# Polar metabolites in left ventricle of women with dilated cardiomyopathy compared with female donor hearts

Left ventricular muscle from women who underwent heart transplantation for dilated cardiomyopathy was compared with that of histologically normal female donor hearts not used for transplantation. Dilated cardiomyopathy is a non-ischaemic enlargement and weakening of the ventricle. Metabolites were measured with a targeted positive-mode LC-MS/MS panel.

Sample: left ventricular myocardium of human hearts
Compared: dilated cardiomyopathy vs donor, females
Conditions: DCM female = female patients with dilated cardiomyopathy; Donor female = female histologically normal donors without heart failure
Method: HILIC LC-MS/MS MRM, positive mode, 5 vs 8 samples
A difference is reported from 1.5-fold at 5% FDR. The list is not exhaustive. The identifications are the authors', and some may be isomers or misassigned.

Of 60 compounds compared, 2 were higher and 3 lower in “DCM female” than in “Donor female”.

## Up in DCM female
Cystamine [5×, 5/5 agree, q=0.04]
Thyroxine [1.8×, 5/5 agree, q=0.03]

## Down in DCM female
CAR 5:0 [16×, 5/5 agree, q=0.01]
Histidine [6.5×, 5/5 agree, q=0.04]
Methionine [2.3×, 5/5 agree, q=0.006]

CAR 5:0, a branched short-chain acylcarnitine, falls most steeply, and methionine is also lower. Histidine is much lower than in female donors, but female donors stand out against every other group for this amino acid, so the difference reflects the donors as much as the disease. Cystamine and thyroxine are higher in the failing hearts.